Title: Homo sapiens C1D Nuclear nucleic acid-binding protein C1D [Q13901]

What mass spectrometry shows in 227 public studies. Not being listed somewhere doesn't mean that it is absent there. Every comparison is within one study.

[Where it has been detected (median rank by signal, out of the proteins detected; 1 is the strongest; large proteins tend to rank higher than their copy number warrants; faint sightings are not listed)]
DAOY cells; no. 1300 of 7000 (1 study)
KM12C cells; no. 1400 of 6800 (1 study)
KM12SM cells; no. 1400 of 6700 (1 study)
CD4+ T cells; no. 1700 of 7700 (1 study)
neural progenitor cells; no. 1800 of 7300 (3 studies, 1300 to 2200)
neurons; no. 1600 of 5800 (1 study)
double-positive cells; no. 1700 of 5800 (1 study)
SK-MEL-2 cells; no. 1800 of 6600 (1 study)
Merkel cell carcinoma xenograft tumor (Homo sapiens with Mus musculus); no. 2500 of 11000 (1 study)
lymphoma cell lines; no. 2400 of 9100 (1 study)
IMR-90 cells; no. 2200 of 7500 (1 study)
SW480 cells; no. 2100 of 6700 (4 studies, 1100 to 4300)
Flp-In 293 cells; no. 2400 of 7700 (1 study)
22Rv1 cells; no. 2200 of 5800 (2 studies, 2000 to 2300)
MCF10A cells; no. 2400 of 7200 (3 studies, 2200 to 4800)
SW620 cells; no. 2400 of 6700 (2 studies, 1400 to 3400)
SK-MEL-147 cells; no. 2700 of 8000 (1 study)
KM12 cells; no. 2000 of 4300 (1 study)
mobilized peripheral blood CD34+ cells; no. 2800 of 8300 (1 study)
293T cells (Homo sapiens with Severe acute respiratory syndrome coronavirus 2); no. 2700 of 7600 (1 study)
Kasumi-1 cells; no. 1700 of 3000 (1 study)
293T cells; no. 2700 of 7600 (1 study)
BLM cells; no. 2800 of 7700 (1 study)
CD8+ CAR-T cells; no. 2500 of 6400 (1 study)
OV231 cells; no. 2700 of 7200 (1 study)
leukemic stem/progenitor cells; no. 2800 of 7800 (1 study)
trophectoderm-like cells; no. 3000 of 8600 (1 study)
OV81.2 cells; no. 2800 of 7200 (1 study)
embryonic stem cells; no. 3100 of 8400 (2 studies, 1800 to 4400)
PC-3 cells; no. 2800 of 6900 (3 studies, 1700 to 2800)
hESC-derived organoids; no. 2900 of 7200 (1 study)
LP-1 cells; no. 3100 of 8100 (1 study)
LPS141 cells; no. 2800 of 6600 (1 study)
K562 cells; no. 2900 of 6900 (9 studies, middle half 2600 to 3700)
Huh7 cells (Homo sapiens with Severe acute respiratory syndrome coronavirus 2); no. 2700 of 5900 (2 studies, 2600 to 2800)
OCI-AML3 cells; no. 1900 of 2900 (1 study)
HEK293 cells; no. 3000 of 7100 (20 studies, middle half 2000 to 3700)
Jurkat cells; no. 3000 of 7500 (7 studies, 1500 to 4100)
MIA PaCa-2 cells; no. 2900 of 6800 (3 studies, 2900 to 5100)
MV4-11 cells; no. 3200 of 8400 (2 studies, 3000 to 3500)
stratum corneum; no. 2100 of 3500 (1 study)
DLD-1 cells; no. 3400 of 8900 (3 studies, 1600 to 4600)
OPM-2 cells; no. 3300 of 8100 (1 study)
KM12L4a cells; no. 2700 of 5600 (1 study)
N/TERT-1 keratinocytes; no. 3100 of 6900 (1 study)
U1 cells (Homo sapiens with Human immunodeficiency virus 1); no. 3000 of 6400 (1 study)
Huh7 cells; no. 3300 of 7900 (4 studies, 2300 to 5700)
A375 cells; no. 3200 of 7000 (4 studies, 2300 to 4000)
SH-SY5Y cells; no. 3600 of 8900 (6 studies, 2100 to 4800)
CD4+ CAR-T cells; no. 2800 of 5100 (1 study)
colorectal cancer organoids; no. 3100 of 6200 (1 study)
HAP1 cells; no. 3300 of 7100 (7 studies, 2400 to 4700)
melanoma cells; no. 3400 of 7400 (1 study)
A549 cells (Homo sapiens with Influenza A virus); no. 3700 of 8800 (2 studies, 3100 to 4300)
VL-17A cells; no. 3100 of 6100 (1 study)
SK-N-SH cells (Homo sapiens with Severe acute respiratory syndrome coronavirus 2); no. 2700 of 4600 (1 study)
PEO1 cells; no. 3200 of 6300 (1 study)
OKF6/TERT1 cells; no. 2600 of 4100 (1 study)
NCI-H2030 cells; no. 3200 of 6200 (1 study)
fibroblasts; no. 3600 of 7600 (1 study)
U937 cells; no. 3400 of 6800 (2 studies, 2600 to 4200)
A431 cells; no. 3700 of 8000 (2 studies, 3600 to 3700)
HaCaT cells (Homo sapiens with Human alphaherpesvirus 1); no. 3100 of 5800 (1 study)
ovarian tumor; no. 3900 of 8900 (1 study)
SK-N-BE(2) cells; no. 3600 of 7600 (1 study)
Ishikawa cells; no. 3400 of 6800 (1 study)
lung endothelial cells; no. 3800 of 8500 (1 study)
THP-1 macrophages; no. 3300 of 6300 (2 studies, 2500 to 4100)
BeWo b30 cells; no. 2600 of 4000 (1 study)
MEG-01 cells; no. 3600 of 7400 (1 study)
HEK293T cells; no. 3600 of 7400 (9 studies, middle half 3300 to 4100)
HT-1080 cells; no. 3800 of 8200 (3 studies, 2700 to 4800)
HCT116 cells; no. 3500 of 6700 (14 studies, middle half 2900 to 4200)
NCI-H1975 cells; no. 3800 of 7900 (1 study)
HaCaT cells; no. 3700 of 7700 (2 studies, 3000 to 4400)
microglia; no. 3600 of 7200 (1 study)
HEK293 Flp-In cells; no. 3900 of 8400 (1 study)
HT-29 cells; no. 4100 of 9100 (3 studies, 2600 to 4700)
CD4+CCR6+ T cells; no. 3000 of 5000 (1 study)
Calu-3 cells; no. 3700 of 7400 (2 studies, 3300 to 4200)
liver endothelial cells; no. 4000 of 8400 (1 study)
T-ALL cells; no. 3800 of 7500 (1 study)
SK-OV-3 cells; no. 3000 of 4800 (1 study)
brain endothelial cells; no. 4000 of 8500 (1 study)
OCI-AML2 cells; no. 2900 of 4400 (1 study)
induced hepatocytes; no. 3400 of 5900 (1 study)
cardiac endothelial cells; no. 4100 of 8400 (1 study)
BT-20 cells; no. 4000 of 8100 (1 study)
prostate cancer cells; no. 4300 of 9600 (1 study)
SEM cells; no. 4000 of 8100 (1 study)
MDA-MB-231 cells; no. 3600 of 6500 (8 studies, middle half 3000 to 4100)
MCF-7 cells; no. 3800 of 7400 (8 studies, middle half 2600 to 4100)
aortic endothelial cells; no. 4100 of 8600 (1 study)
DU145 cells; no. 3500 of 6000 (1 study)
HUVEC; no. 4100 of 8500 (3 studies, 3900 to 5400)
endothelial colony forming cells; no. 4100 of 8300 (1 study)
cultured cancer cells; no. 4100 of 8300 (1 study)
A2780 cells; no. 3900 of 7300 (1 study)
testis; no. 3400 of 5700 (1 study)
HepG2 cells; no. 4100 of 8200 (5 studies, 2300 to 5400)
Caco-2 cells (Homo sapiens with Severe acute respiratory syndrome coronavirus 2); no. 3600 of 6100 (2 studies, 3100 to 4000)
SK-MEL-28 cells; no. 4700 of 11000 (1 study)
MOLT-4 cells; no. 3400 of 5600 (2 studies, 3400 to 3500)
neural stem cells; no. 4200 of 8400 (2 studies, 4000 to 4400)
Caco-2 cells; no. 4000 of 7400 (1 study)
jejunal enteroids; no. 3800 of 6700 (1 study)
A549-hACE2 cells; no. 3800 of 6700 (1 study)
A549-hACE2 cells (Homo sapiens with Severe acute respiratory syndrome coronavirus 2); no. 3800 of 6700 (1 study)
U2OS cells; no. 4100 of 7800 (6 studies, 2200 to 6000)
VCaP cells; no. 3700 of 6300 (2 studies, 3500 to 3900)
stem cell-derived cerebral organoids; no. 3500 of 5600 (1 study)
iPSC-derived cardiomyocytes; no. 5000 of 11000 (1 study)
ovarian clear cell carcinoma cells; no. 3700 of 6100 (1 study)
giant cell tumor of bone cells; no. 4000 of 7000 (1 study)
UM-UC-3 cells; no. 3500 of 5200 (1 study)
kidney endothelial cells; no. 4600 of 8500 (1 study)
A549-ACE2 cells; no. 3900 of 6300 (1 study)
Huh7 cells (Homo sapiens with MERS coronavirus); no. 4100 of 6900 (1 study)
THP-1 macrophages (Homo sapiens with Vaccinia virus); no. 4200 of 7200 (1 study)
enteroids; no. 4000 of 6300 (1 study)
LNCaP AI cells; no. 4100 of 6700 (1 study)
MelJuSo cells; no. 4100 of 6700 (1 study)
osteosarcoma cells; no. 4200 of 7100 (1 study)
SNU-423 cells; no. 4100 of 6600 (1 study)
pericytes (Homo sapiens with Human immunodeficiency virus 1 with Severe acute respiratory syndrome coronavirus 2); no. 4100 of 6500 (1 study)
pericytes (Homo sapiens with Severe acute respiratory syndrome coronavirus 2); no. 4100 of 6500 (1 study)
A549 cells (Homo sapiens with Severe acute respiratory syndrome coronavirus 2); no. 3900 of 6000 (2 studies, 2800 to 5100)
induced pluripotent stem cells; no. 4500 of 7900 (6 studies, 2000 to 5700)
A549-ACE2 cells (Homo sapiens with Severe acute respiratory syndrome coronavirus 2); no. 4000 of 6300 (1 study)
bone marrow mesenchymal stem cells; no. 4300 of 7100 (1 study)
A549 cells (Homo sapiens with Human adenovirus C serotype 5); no. 3900 of 5600 (1 study)
OVCAR-3 cells; no. 4800 of 8700 (2 studies, 4200 to 5500)
OECM-1 cells; no. 4300 of 6700 (1 study)
gastric cancer cell lines; no. 4500 of 7500 (1 study)
Huh7 cells (Homo sapiens with SARS coronavirus); no. 4200 of 6500 (1 study)
valve interstitial cells; no. 4500 of 7600 (1 study)
liver sinusoidal endothelial cells; no. 4300 of 6800 (1 study)
head and neck squamous cell carcinoma tumor; no. 5000 of 9200 (1 study)
pancreatic neuroendocrine neoplasm; no. 4400 of 7000 (1 study)
THP-1 cells; no. 4300 of 6700 (2 studies, 4000 to 4700)
Calu-3 cells (Homo sapiens with Severe acute respiratory syndrome coronavirus 2); no. 4600 of 7400 (2 studies)
1321N1 cells; no. 5600 of 11000 (1 study)
renal proximal tubular epithelial cells (Homo sapiens with BK polyomavirus); no. 4300 of 6400 (1 study)
SNU-C5 cells; no. 4800 of 8000 (1 study)
T47D cells; no. 4500 of 6900 (1 study)
BT-549 cells; no. 4600 of 7200 (2 studies, 4600 to 4700)
embryoid bodies; no. 5300 of 9500 (1 study)
renal proximal tubular epithelial cells; no. 4400 of 6400 (1 study)
induced neurons; no. 5100 of 8700 (2 studies, 4900 to 5400)
A549 cells; no. 4800 of 7500 (7 studies, 3400 to 5700)
LS180 cells; no. 5700 of 11000 (1 study)
WM239A cells; no. 4600 of 7100 (1 study)
pericytes; no. 4400 of 6500 (1 study)
SNU-C5 cells (Homo sapiens with Escherichia coli); no. 5300 of 9100 (1 study)
ARPE-19 cells; no. 5000 of 8300 (1 study)
RKO cells; no. 4700 of 7100 (2 studies, 4300 to 5100)
PANC-1 cells; no. 4900 of 7800 (1 study)
NALM-6 cells; no. 5200 of 8100 (1 study)
cerebral organoids; no. 5100 of 7700 (2 studies, 5000 to 5100)
osteoblasts; no. 4900 of 7100 (1 study)
HMy2.C1R cells; no. 5100 of 7700 (1 study)
T-REx-293 cells; no. 5600 of 8900 (1 study)
LM2 cells; no. 5100 of 7400 (1 study)
blood outgrowth endothelial cells; no. 5400 of 8300 (1 study)
iPSC-derived neuronal cells; no. 5300 of 7600 (1 study)
iPSC-derived neural cells; no. 5700 of 8300 (1 study)
kidney tubular epithelial cells; no. 6300 of 9200 (1 study)

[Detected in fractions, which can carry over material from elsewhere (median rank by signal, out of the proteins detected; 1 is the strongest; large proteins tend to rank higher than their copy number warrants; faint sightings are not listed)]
foreskin fibroblasts, nucleus; no. 1300 of 4500 (1 study)
A549 cells, late endosomes (Homo sapiens with Influenza A virus); no. 2100 of 7200 (1 study)
IMR-90 cells, soluble fraction; no. 2100 of 7100 (1 study)

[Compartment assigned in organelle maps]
nucleus; NCI-H1568 cells, NCI-H1975 cells, NCI-H2009 cells, NCI-H727 cells

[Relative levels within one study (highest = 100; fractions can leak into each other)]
CAL-51 cells 100, T47D cells 82, HCC38 cells 76, SUM149PT cells 74, down to HCC1419 cells 47
Hep3B cells 100, HepG2 cells 76, Huh7 cells 76, HLF cells 73, down to PLC/PRF/5 cells 48
Hep3B cells 100, HepG2 cells 76, Huh7 cells 76, HLF cells 73, down to SNU-387 cells 47

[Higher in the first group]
heat shock vs control — crude chromatin fraction of human HEK293 cells — 2.4x (n=3)
heat shock followed by recovery vs control — crude chromatin fraction of human HEK293 cells — 1.8x (n=3)
day 7 of differentiation vs day 0 iPSCs — human Ff-I01 iPSCs differentiated into hepatocyte-like cells in 2D culture — 1.4x (n=3)
chronic BRAF-inhibitor resistant vs parental, both DMSO-treated — human K029A melanoma cells — 1.8x (n=3)
48 h after enzymatic dissociation vs undissociated monolayer — human induced pluripotent stem cell-derived retinal pigment epithelium monolayers — 1.4x (n=3)
10 µM TBBPA vs DMSO (8 days) — in vitro differentiated human SGBS adipocytes — 1.5x (n=4)
10 µM TBBPS vs DMSO (8 days) — in vitro differentiated human SGBS adipocytes — 1.7x (n=4)
10 µM TCBPS vs DMSO (8 days) — in vitro differentiated human SGBS adipocytes — 1.6x (n=4)
H2O2 (60 min) vs untreated — chromatin fraction of human U2OS cells — 1.9x (n=4)

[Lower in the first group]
gefitinib (48 h) vs untreated, both with control siRNA — human A431 epidermoid carcinoma cells — 1.4x (n=3)
STBD1 siRNA knockdown vs control siRNA — human clear cell renal cell carcinoma (ccRCC) cell line cells — 1.8x (n=3)
serum starvation (0.01% FBS, 1 day) vs complete medium — proliferative early-passage human IMR90 lung fibroblasts — 1.7x (n=3)
induced hepatocytes vs iPSCs, both control — induced hepatocytes differentiated from human iPSCs in culture vs human induced pluripotent stem cells — 2.3x (n=5)
Ngn2-induced neurons (18 days) vs hiPSCs — human hiPSC-derived Ngn2-induced neurons vs human hiPSCs — 2.1x (n=2)
day 17 of differentiation vs day 0 — human induced pluripotent stem cells differentiated into keratinocytes in culture — 2.6x (n=5)
day 13 of differentiation vs day 0 iPSCs — human Ff-I01 iPSCs differentiated into hepatocyte-like cells in 2D culture — 1.4x (n=3)
day 17 of differentiation vs day 0 iPSCs — human Ff-I01 iPSCs differentiated into hepatocyte-like cells in 2D culture — 1.6x (n=2)
day 21 of differentiation vs day 0 iPSCs — human Ff-I01 iPSCs differentiated into hepatocyte-like cells in 2D culture — 2.1x (n=3)
apical-out suspension culture vs Matrigel culture, both in differentiation medium for 6 days — human jejunal enteroids derived from adult stem cells — 5.4x (n=4)
LNCaP prostate cancer cells vs benign RWPE-1 cells, both in MEM — human LNCaP prostate cancer cells vs human RWPE-1 benign prostate epithelial cells — 1.9x (n=3)
10 nM R1881 vs ethanol vehicle — human LNCaP cells grown in charcoal-stripped serum medium — 2x (n=3)
palbociclib (7 days) vs DMSO, in serum-containing medium — human MDA-MB-231 breast cancer cells — 2.7x (n=2)
palbociclib (7 days) vs DMSO, serum-free medium for the last 24 h — human MDA-MB-231 breast cancer cells — 2.2x (n=3)
PC3 prostate cancer cells vs benign RWPE-1 cells, both in MEM — human PC3 prostate cancer cells vs human RWPE-1 benign prostate epithelial cells — 2x (n=3)
day 8 vs day 0 of neuronal induction, 2D culture — human ReNcell neural stem cells differentiated into neurons — 2.7x (n=2)
day 18 vs day 0 of neuronal induction, 2D culture — human ReNcell neural stem cells differentiated into neurons — 2.4x (n=2)
day 3 vs day 0 of neuronal induction, 3D culture — human ReNcell neural stem cells differentiated into neurons — 1.8x (n=2)
day 18 vs day 0 of neuronal induction, 3D culture — human ReNcell neural stem cells differentiated into neurons — 2.2x (n=2)
differentiated vs undifferentiated, wild type — human SH-SY5Y neuroblastoma cells — 1.5x (n=3)
differentiation for 10 days vs undifferentiated, wild type — human SH-SY5Y neuroblastoma cells — 1.6x (n=3)

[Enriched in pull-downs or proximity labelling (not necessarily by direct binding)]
Sid bait pull-down vs resin without bait, untreated cells — Sid-bait resin pull-downs from human cultured cells — quantified only in untreated, Sid (n=3)
anti-IGF2BP3 pull-down vs control IgG, tunicamycin — anti-IGF2BP3 or control IgG immunoprecipitates from human HCT116 cells — quantified only in IGF2BP3 tunicamycin (n=3)
Flag-YTHDC1 pull-down vs empty vector pull-down — anti-FLAG pull-downs from human HEK293T cells — quantified only in YTHDC1 WT (n=3)

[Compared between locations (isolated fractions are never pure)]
blood outgrowth endothelial cells vs umbilical vein endothelial cells, both untreated — Homo sapiens — 2.1x lower (n=3)
nuclear vs cytoplasmic fraction, mock-infected — Homo sapiens foreskin fibroblasts — quantified only in Nucleus mock (n=3)
hSYN1::dTomato+ neurons vs SOX2::EGFP+ progenitors at day 60 — Homo sapiens — 1.3x lower (n=3)